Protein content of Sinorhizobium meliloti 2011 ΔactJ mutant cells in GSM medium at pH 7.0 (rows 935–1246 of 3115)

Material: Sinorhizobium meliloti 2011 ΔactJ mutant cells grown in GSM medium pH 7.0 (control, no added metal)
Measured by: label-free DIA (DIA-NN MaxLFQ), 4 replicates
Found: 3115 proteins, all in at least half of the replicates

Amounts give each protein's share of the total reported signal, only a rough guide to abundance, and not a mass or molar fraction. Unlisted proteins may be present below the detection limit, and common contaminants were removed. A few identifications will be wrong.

Rank,Gene name,Accession,Name,Share (ppm)
935,fabH,Q92QT4,Beta-ketoacyl-[acyl-carrier-protein] synthase III,150
936,SMc02036,Q92MR4,Transcription regulator,150
937,SMa0089,Q930Z9,RidA family protein,150
938,SMc01459,Q92NP5,Hypothetical transmembrane protein,150
939,uvrA,P56899,UvrABC system protein A,150
940,pdxJ,Q92NT6,Pyridoxine 5'-phosphate synthase,150
941,wcbR,Q92S51,Fatty acid synthase,150
942,fabI2,P58381,Enoyl-[acyl-carrier-protein] reductase [NADH] 2,150
943,gst7,Q92R65,Glutathione S-transferase,150
944,SMc01947,Q92MX5,Conserved hypothetical transmembrane protein,150
945,frk,Q92SC5,Probable fructokinase,150
946,SMc00697,Q92ME8,Hypothetical transmembrane protein,150
947,lpdA3,Q92LT6,Dihydrolipoyl dehydrogenase,150
948,hisH,Q92TB1,Imidazole glycerol phosphate synthase subunit HisH,150
949,metF,Q92NK1,Methylenetetrahydrofolate reductase,140
950,phaC,P50176,Poly(3-hydroxyalkanoate) polymerase subunit PhaC,140
951,SMc00411,Q92SN9,DUF1330 domain-containing protein,140
952,SMc01955,Q92MW7,Oxidoreductase,140
953,mutL,Q92RP4,DNA mismatch repair protein MutL,140
954,galM,Q92L98,Aldose 1-epimerase,140
955,queC,Q92UN9,7-cyano-7-deazaguanine synthase,140
956,SMc02874,Q92SZ6,SIS domain-containing protein,140
957,SMc02841,Q92T22,Methylated-DNA--protein-cysteine methyltransferase transcription regulator,140
958,hemK2,Q92TZ9,Modification methylase protein,140
959,apt,Q92N62,Adenine phosphoribosyltransferase,140
960,SMc01908,Q92QQ1,Transcription regulator MarR family,140
961,deoC,Q92VA4,deoxyribose-phosphate aldolase,140
962,SMa1677,Q92YG0,Metallo-dependent hydrolase,140
963,exoB,P26503,UDP-glucose 4-epimerase,140
964,kdtA,Q92RP9,3-deoxy-D-manno-octulosonic acid transferase,140
965,cheY1,Q7APF3,Chemotaxis regulator protein,140
966,SM_b21683,Q92UB0,DUF3606 domain-containing protein,140
967,nodQ2,Q92VH6,Multifunctional fusion protein,140
968,gsh1,Q926D5,Glutamate--cysteine ligase,140
969,cobW,Q92P35,Probable cobalamine biosynthesis protein,140
970,glnD,P56884,Bifunctional uridylyltransferase/uridylyl-removing enzyme,140
971,SMc02284,Q92S41,Hypothetical signal peptide protein,140
972,SMc01342,Q92QJ8,Outer membrane protein,140
973,dnaX,Q92SX2,DNA polymerase III subunit gamma/tau,140
974,SMc01414,Q92K51,Exodeoxyribonuclease V,140
975,SM_b20383,Q92WH0,ABC transporter,140
976,agpD,Q92TF7,AgpD,140
977,dapA3,Q92U05,Dihydrodipicolinate synthetase protein,140
978,bhbA,O86028,Methylmalonyl-CoA mutase,140
979,fbcC,Q92PE8,Cytochrome C1 protein,140
980,ung,Q92LU5,Uracil-DNA glycosylase,140
981,rlmH,Q92LB0,Ribosomal RNA large subunit methyltransferase H,140
982,groEL3,Q930Y0,Chaperonin GroEL 3,140
983,mrcA1,Q92QJ3,Penicillin-binding protein 1A,130
984,SM_b20279,Q92WR0,CMD domain protein,130
985,ftsZ1,P30327,Cell division protein FtsZ 1,130
986,SM_b21425,Q92U84,Rhamnosyl O-methyltransferase,130
987,fabZ,Q92Q46,3-hydroxyacyl-[acyl-carrier-protein] dehydratase FabZ,130
988,R00627,Q92S14,Probable sugar isomerase R00627,130
989,SMc00593,Q92QY1,Damage-inducible protein DinB,130
990,SMc04308,Q92P32,Oxidoreductase,130
991,adhC2,Q92XT8,S-(hydroxymethyl)glutathione dehydrogenase,130
992,SMc00513,Q92PJ6,Amino acid-binding periplasmic protein,130
993,SMa0104,Q930Z3,"ABC transporter, periplasmic solute-binding protein",130
994,SMc01590,Q92K24,SH3b domain-containing protein,130
995,putA,Q92SD7,Bifunctional protein PutA,130
996,katG,Q92XG8,Catalase-peroxidase,130
997,ntrX,Q92Q87,Probable nitrogen regulation protein,130
998,hpt,Q92MG7,Hypoxanthine phosphoribosyltransferase,130
999,prfB,Q92QJ2,Peptide chain release factor 2,130
1000,tam,Q92RC5,Trans-aconitate 2-methyltransferase,130
1001,SMc02486,Q92LJ9,Oxidoreductase,130
1002,SMc02154,Q92KQ3,DUF1156 domain-containing protein,130
1003,bmt,Q92P25,Betaine-homocysteine methyltransferase,130
1004,SMa2361,Q92XH5,ABC transporter substrate-binding protein PnrA-like domain-containing protein,130
1005,hfq,Q92Q84,RNA-binding protein Hfq,130
1006,rpe,Q92PJ4,Ribulose-phosphate 3-epimerase,130
1007,SMc03802,Q92L95,ATP-dependent protease,130
1008,pmi,P29954,Mannose-6-phosphate isomerase,130
1009,SMc02812,Q92KW9,Pyridoxal phosphate homeostasis protein,130
1010,SMc02081,Q92KD4,DUF2497 domain-containing protein,130
1011,SM_b20879,Q92UF8,Host attachment protein,130
1012,rpoH1,Q92MA6,RNA polymerase sigma factor RpoH,130
1013,SM_b21199,Q92V53,"ABC transporter, ATP-binding protein",130
1014,SMc04149,Q92T77,Flavin-containing monooxygenase family protein / FMO family protein,130
1015,SMc03960,Q92M94,Thioesterase domain-containing protein,130
1016,tmk,Q92PW7,Thymidylate kinase,130
1017,R00382,P25885,Uncharacterized ABC transporter ATP-binding protein R00382,130
1018,msrA3,Q92Y45,Peptide methionine sulfoxide reductase MsrA 3,130
1019,SMc02759,Q92KV4,PD-(D/E)XK endonuclease-like domain-containing protein,130
1020,ligA,Q92NM8,DNA ligase,130
1021,SMc01267,Q92QD4,PrkA AAA domain-containing protein,130
1022,SM_b20277,Q92WR2,"Glutamate-1-semialdehyde 2,1-aminomutase",130
1023,SMa1746,Q92YC2,"ABC transporter, periplasmic solute-binding protein",130
1024,SMc02633,Q92KH3,Hypothetical transmembrane protein,130
1025,ubiH,Q92L93,2-octaprenyl-6-methoxyphenol hydroxylase,130
1026,SMc03791,Q92LA4,Zn-dependent protease,130
1027,sitA,Q92LL5,Manganese ABC transporter periplasmic substrate binding protein,130
1028,nerA,Q92PZ9,Glycerol trinitrate (GTN) reductase,130
1029,msrA1,Q92SY7,Peptide methionine sulfoxide reductase MsrA 1,130
1030,SMc00663,Q92JY8,Uncharacterized protein,130
1031,SM_b20280,Q92WQ9,Oxidoreductase,130
1032,SM_b21111,Q92VL1,3-oxoacyl-[acyl-carrier-protein] reductase,130
1033,fbcB,Q92PE7,Cytochrome b,130
1034,SMc01587,Q92N85,Metallo-beta-lactamase domain-containing protein,130
1035,divK,Q92QM6,"DivK cell division response regulator, essential cell cycle regulator",130
1036,SMc02753,Q92TB9,IIA component of PTS system,130
1037,SMc01723,Q92SF7,Hypothetical transmembrane protein,130
1038,SMa0809,Q92ZL7,Uncharacterized protein,130
1039,carA,Q92N95,Carbamoyl phosphate synthase small chain,130
1040,SMc00405,Q92SP5,NAD-dependent epimerase/dehydratase domain-containing protein,130
1041,smc,Q92RE8,Chromosome partition protein Smc,130
1042,rlmE,Q92RT9,Ribosomal RNA large subunit methyltransferase E,130
1043,pckA,P43085,Phosphoenolpyruvate carboxykinase (ATP),130
1044,SMc02230,Q92KP5,Hypothetical transmembrane protein,130
1045,ilvE2,Q92RC2,Probable branched-chain-amino-acid aminotransferase,130
1046,pccB,Q92TQ3,Propionyl-CoA carboxylase beta chain protein,130
1047,aroE,Q92TF0,Shikimate dehydrogenase (NADP(+)),130
1048,SMc04252,Q92P71,Probable oxidoreductase,130
1049,cspA5,Q92PM2,Cold shock transcription regulator,130
1050,SMc03121,Q92LQ8,"Methionine ABC transporter, periplasmic solute-binding component",130
1051,SMc02644,Q92R40,Transcriptional accessory protein,130
1052,SMc04240,Q92P80,Fumarylacetoacetase-like C-terminal domain-containing protein,130
1053,mexF2,Q92M87,Efflux pump membrane transporter,130
1054,trxB,Q92PZ6,Thioredoxin reductase,120
1055,trmFO,Q92Q15,Methylenetetrahydrofolate--tRNA-(uracil-5-)-methyltransferase TrmFO,120
1056,pncA,Q7APF6,Probable pyrazinamidase/nicotinamidase,120
1057,ilvG,Q92NJ5,Acetolactate synthase isozyme II large subunit,120
1058,moaC,Q92PR8,Cyclic pyranopterin monophosphate synthase,120
1059,dapB,P58326,4-hydroxy-tetrahydrodipicolinate reductase,120
1060,SMc02733,Q92K13,ATPase AAA-type core domain-containing protein,120
1061,feuP,Q92R91,Response regulators consisting of a CheY-like receiver domain and a winged-helix DNA-binding domain,120
1062,kefB1,Q92RQ3,Probable glutathione-regulated potassium-efflux system transmembrane protein,120
1063,SM_b21515,Q92TZ8,GNAT family N-acetyltransferase,120
1064,SMa0241,Q930R7,Epimerase,120
1065,aroK,Q92ME6,Shikimate kinase,120
1066,SM_b21182,Q92V66,Carnitine dehydratase,120
1067,SMc02345,Q92MP0,"Glycine-betaine and choline ABC transporter, permease component",120
1068,SMc02549,Q92R18,CENP-V/GFA domain-containing protein,120
1069,proB1,Q92LB3,Glutamate 5-kinase 1,120
1070,cspA,Q9Z3S6,Cold shock protein CspA,120
1071,hisB,Q92TB0,Imidazoleglycerol-phosphate dehydratase,120
1072,gst4,Q92SP3,Glutathione S-transferase,120
1073,rbfA,Q92SW3,Ribosome-binding factor A,120
1074,dppD1,Q92RV7,"Amino acid or peptide ABC transporter, ATP-binding component",120
1075,SMc03874,Q92L29,CarD-like/TRCF RNAP-interacting domain-containing protein,120
1076,ntrB,Q52977,Sensory histidine kinase/phosphatase NtrB,120
1077,def,Q92SH6,Peptide deformylase,120
1078,gltD,Q92M46,Probable glutamate synthase small chain,120
1079,SM_b20261,Q92WS8,Malate dehydrogenase,120
1080,R01501,Q92Q49,Putative zinc metalloprotease R01501,120
1081,R02472,P42879,Uncharacterized protein R02472,120
1082,SMc01534,Q92N34,Omega-amino acid--pyruvate aminotransferase,120
1083,SMc01987,Q92MT9,Dimethylglycine dehydrogenase,120
1084,rnk,Q92SU5,Regulator of nucleoside diphosphate kinase,120
1085,rnr,Q92QM0,Ribonuclease R,120
1086,SMc02708,Q92N54,GST C-terminal domain-containing protein,120
1087,SMc00035,Q92RD4,Asparaginase,120
1088,SMc01106,Q92SI1,Probable small heat shock protein,120
1089,SMc02827,Q92KU2,"Gamma-D-glutamyl-L-diamino acid endopeptidase II, NlpC/P60 family",120
1090,SMc02877,Q92SZ3,Glutamine--fructose-6-phosphate aminotransferase [isomerizing],120
1091,arsC,Q92R44,Arsenate reductase,120
1092,cobJ,Q92LV0,Probable precorrin-3B C17-methyltransferase,120
1093,SMc02152,Q92SA9,Helicase-DNA-binding protein,120
1094,SMc01503,Q92N09,Carbohydrate kinase,120
1095,murG,Q92NL9,UDP-N-acetylglucosamine--N-acetylmuramyl-(pentapeptide) pyrophosphoryl-undecaprenol N-acetylglucosamine transferase,120
1096,SMc00689,Q92JZ0,"Murein L,D-transpeptidase",120
1097,nagA,Q92SZ2,Probable N-acetylglucosamine-6-phosphate deacetylase,120
1098,idhA,O68965,Inositol 2-dehydrogenase,120
1099,hemE,Q92KV8,Uroporphyrinogen decarboxylase,120
1100,SMc04399,Q92KZ4,Acetate CoA-transferase YdiF,110
1101,SM_b21226,Q92VH4,PHP domain-containing protein,110
1102,SMa2227,Q92XP3,"Transcriptional regulator, GntR family",110
1103,sqdC,Q7APB6,Epimerase,110
1104,ftsZ2,P45484,Cell division protein FtsZ 2,110
1105,mltB1,Q92SW8,Membrane-bound lytic murein transglycosylase B,110
1106,purN,Q92QW3,Phosphoribosylglycinamide formyltransferase,110
1107,SMc01263,Q92QD1,Hypothetical transmembrane protein,110
1108,SMc04341,Q92NV4,Periplasmic substrate-binding protein,110
1109,SM_b21146,Q92V97,ABC transporter,110
1110,nosZ,Q59746,Nitrous-oxide reductase,110
1111,SMc04254,Q92P69,Xylose isomerase-like TIM barrel domain-containing protein,110
1112,SMc00876,Q92RN2,Iron-sulfur cluster carrier protein,110
1113,repA3,Q92TK2,Probable replication protein,110
1114,fucA2,Q92W73,L-fuculose-phosphate aldolase,110
1115,SMc03943,Q92LZ5,gamma-glutamyl-gamma-aminobutyrate hydrolase,110
1116,SMc02239,Q92S80,Carboxymuconolactone decarboxylase-like domain-containing protein,110
1117,SMc01588,Q92NJ0,Aldehyde dehydrogenase,110
1118,SMc01488,Q92NT8,Hypothetical transmembrane protein,110
1119,cmk,Q92SV4,Cytidylate kinase,110
1120,pcaB,Q92TM4,"3-carboxy-cis,cis-muconate cycloisomerase protein",110
1121,SM_b20812,Q92VZ5,Polysaccharide pyruvyl transferase domain-containing protein,110
1122,SMc00227,Q92PS8,FAD assembly factor SdhE,110
1123,hrcA,Q92SK1,Heat-inducible transcription repressor HrcA,110
1124,SMc01960,Q92MW5,Oxidoreductase,110
1125,SMc01132,Q92SJ5,Carbon monoxide dehydrogenase,110
1126,SMc00714,Q92MG4,1-acyl-SN-glycerol-3-phosphate acyltransferase (Plsc) protein,110
1127,dxs,Q92RJ1,1-deoxy-D-xylulose-5-phosphate synthase,110
1128,SM_b20509,Q92W54,Transcriptional regulator,110
1129,hisZ,Q92KL6,ATP phosphoribosyltransferase regulatory subunit,110
1130,cycH,P45400,Cytochrome c-type biogenesis protein CycH,110
1131,SM_b20600,Q92TK0,Uncharacterized protein,110
1132,SMc00034,Q92RD5,Quinone oxidoreductase,110
1133,plsX,Q92QT5,Phosphate acyltransferase,110
1134,SMa0220,Q930S8,NAD-dependent aldehyde dehydrogenase,110
1135,sitB,Q92LL4,Manganese ABC transporter ATPase,110
1136,arcA2,Q92YG5,Arginine deiminase 2,110
1137,SM_b21181,Q92V67,Glutaryl-CoA dehydrogenase protein,110
1138,SMa0380,Q930J2,Hydrolase,110
1139,engB,Q92SF6,Probable GTP-binding protein EngB,110
1140,SMc03762,Q92LC4,Hypothetical transmembrane protein,110
1141,ocd,Q92U20,Ornithine cyclodeaminase protein,110
1142,lexA,Q92PW3,LexA repressor,110
1143,SMc00230,Q92PS5,Acetyltransferase,110
1144,SMc01582,Q92NJ1,Alcohol dehydrogenase,110
1145,SMc00070,Q92RH4,Conserved hypothetical signal peptide protein,110
1146,SM_b20320,Q92WM6,TRAP-type periplasmic solute-binding protein,110
1147,SMc02705,Q92K18,Hypothetical transmembrane protein,110
1148,SM_b20068,Q92X94,Dodecin flavoprotein,110
1149,SMc01698,Q92PX8,Oxidoreductase,110
1150,rkpI,Q52938,Capsular polysaccharide biosynthesis protein RkpI,110
1151,SMc02522,Q92LM7,Short-chain type dehydrogenase/reductase,110
1152,SMc00316,Q7APD3,Oxidoreductase UbiH/COQ6 family,110
1153,SM_b20291,Q92WP8,TRAP C4-dicarboxylate transport system permease DctM subunit domain-containing protein,110
1154,clpB,Q92MK7,Chaperone protein ClpB,110
1155,SMc01024,Q92KD9,Protein-export membrane protein SecG,110
1156,SMc02979,Q92JW5,Anaphase-promoting complex subunit 4-like WD40 domain-containing protein,110
1157,SMc00942,Q92PU4,DUF2188 domain-containing protein,110
1158,SMa0044,Q931C4,DUF2277 domain-containing protein,110
1159,purE,Q92M67,N5-carboxyaminoimidazole ribonucleotide mutase,110
1160,pip1,Q92R16,Proline iminopeptidase,110
1161,SMc03097,Q92LN9,Outer membrane protein assembly factor,110
1162,bioF,Q92N99,2-amino-3-ketobutyrate coenzyme A ligase,110
1163,cbbT,P58333,Transketolase,100
1164,codA,Q92XH0,CodA cytosine deaminase,100
1165,SMc04092,Q92JR7,DUF1674 domain-containing protein,100
1166,nusB,Q92QT9,Transcription antitermination protein NusB,100
1167,cobH,Q92LU8,Probable precorrin-8X methylmutase,100
1168,ddhA,Q92U93,Glucose-1-phosphate cytidylyltransferase protein,100
1169,pheS,Q92ST0,Phenylalanine--tRNA ligase alpha subunit,100
1170,csaA,Q92N79,Chaperone protein,100
1171,SMc02558,Q92R26,Aminomethyltransferase,100
1172,truB,Q92SW2,tRNA pseudouridine synthase B,100
1173,rplU,Q92LB8,Large ribosomal subunit protein bL21,100
1174,SMc03227,Q92LI0,EVE domain-containing protein,100
1175,SMc00576,Q92QZ3,YicC family protein,100
1176,hisC1,Q92MG0,Histidinol-phosphate aminotransferase 1,100
1177,SM_b21410,Q92U99,"Methyltransferase,S-Adenosyl-L-methionine (SAM)-MTase protein",100
1178,SMc00720,Q92MG8,2-component receiver domain protein,100
1179,ureG,Q92MY5,Urease accessory protein UreG,100
1180,SM_b21427,Q92U82,Acetyltransferase protein,100
1181,SMc04435,Q92QI9,Bleomycin resistance protein,100
1182,SMa1819,Q92Y86,Amidohydrolase 3 domain-containing protein,100
1183,mobB,Q92PB1,Probable molybdopterin-guanine dinucleotide biosynthesis protein,100
1184,csd,Q92PL2,Cysteine desulfurase,100
1185,SMc04259,Q92P64,"Gentiobiose, salicin, and cellobiose ABC transporter, periplasmic solute-binding component",100
1186,SMa1041,Q92ZC6,Copper binding protein,100
1187,SMc01879,Q92NM9,VOC domain-containing protein,100
1188,SMc04029,Q92M44,L-threonine aldolase,100
1189,SMc00989,Q92RK6,Hypothetical signal peptide protein,100
1190,pstB,Q92SA1,Phosphate import ATP-binding protein PstB,100
1191,sthA,Q92PL5,Probable soluble pyridine nucleotide transhydrogenase,100
1192,SM_b20442,Q92WB9,TRAP-type periplasmic solute-binding protein,100
1193,SMa1043,Q92ZC5,Copper-binding protein,100
1194,katA,P95631,Catalase A,100
1195,SM_b21598,Q92UQ6,Transcriptional regulator,100
1196,phnM,Q92V74,PhnM protein,100
1197,purF,Q92R10,Amidophosphoribosyltransferase,100
1198,SMc01054,Q92Q79,DUF2849 domain-containing protein,99
1199,SMa1379,Q92YV6,"ABC transporter, periplasmic solute-binding protein",99
1200,SMc01575,Q92K34,YkuD domain-containing protein,99
1201,SMc03991,Q92M72,Probable ABC transporter ATP-binding transmembrane protein,98
1202,SMc00779,Q92RW6,Probable FAD-linked oxidoreductase,98
1203,SMc03828,Q92L71,ATP-binding ABC transporter,98
1204,ndh,Q92NU3,NADH dehydrogenase transmembrane protein,98
1205,abfA,Q92UP9,Alpha-L-arabinofuranosidase protein,98
1206,hppA,Q8VRZ3,K(+)-insensitive pyrophosphate-energized proton pump,98
1207,SMc02683,Q92N75,Purine nucleoside phosphorylase,98
1208,SMc00553,Q92R11,Probable NAD/NADP dependent oxidoreductase,98
1209,SM_b20278,Q92WR1,Carboxymuconolactone decarboxylase-like domain-containing protein,98
1210,kpsF2,Q92S55,Arabinose 5-phosphate isomerase,97
1211,tdh,Q52998,L-threonine 3-dehydrogenase,97
1212,asnB,Q92TY3,Asparagine synthetase protein,97
1213,deoD,Q92T51,Purine nucleoside phosphorylase,97
1214,mfd,Q92PS9,Transcription-repair-coupling factor,96
1215,hutI,O31196,Imidazolonepropionase,96
1216,SMc03096,Q92JV3,Hypothetical signal peptide protein,96
1217,SMc01458,Q92NP6,Probable secretion protein,96
1218,aarF,Q92SK8,Probable ubiquinone biosynthesis protein,96
1219,alaS2,Q92KC7,Probable alanyl-tRNA synthetase,95
1220,gntK,Q92VK3,Gluconokinase,95
1221,SMa1683,Q92YF6,Arylsulfatase,95
1222,mmsA,Q92RW4,Methylmalonate-semialdehyde dehydrogenase,95
1223,SMc02243,Q92KP0,Hypothetical transmembrane protein,95
1224,SMc00673,Q92MC7,Hydrolase,95
1225,SMc03928,Q92M09,DUF2332 domain-containing protein,95
1226,SMc01628,Q92NG5,"Polyol ABC transporter, periplasmic solute-binding component",94
1227,SMc02550,Q92R19,CENP-V/GFA domain-containing protein,94
1228,glmU,Q92PS3,Bifunctional protein GlmU,94
1229,SM_b21003,Q92UJ9,Probable oxidoreductase,94
1230,murD,Q52953,UDP-N-acetylmuramoylalanine--D-glutamate ligase,94
1231,rluD,Q92MA7,Pseudouridine synthase,93
1232,SMc01454,Q92K44,AsmA domain-containing protein,93
1233,ureE,Q92MY3,Urease accessory protein UreE,93
1234,panB,Q92NN1,3-methyl-2-oxobutanoate hydroxymethyltransferase,93
1235,SMc03998,Q92M68,Hypothetical transcription regulator protein,93
1236,SM_b21237,Q92VG4,"Enzyme, C-terminal domain similar to sulfotransferase protein",93
1237,SMc02904,Q92KT3,HIT domain-containing protein,93
1238,SM_b20804,Q92W03,Membrane-anchored protein,93
1239,nuoI1,Q92QP4,NADH-quinone oxidoreductase subunit I 1,93
1240,agpC,Q92TF6,AgpC,93
1241,lldD1,Q92UI7,L-lactate dehydrogenase (Cytochrome) protein,92
1242,pyrD,Q92S77,Dihydroorotate dehydrogenase (quinone),92
1243,adhA2,Q92P55,Probable alcohol dehydrogenase,92
1244,uvrD1,Q92NP4,DNA 3'-5' helicase,92
1245,dapE,Q92SH1,Succinyl-diaminopimelate desuccinylase,92
1246,nuoC1,O68854,NADH-quinone oxidoreductase subunit C 1,92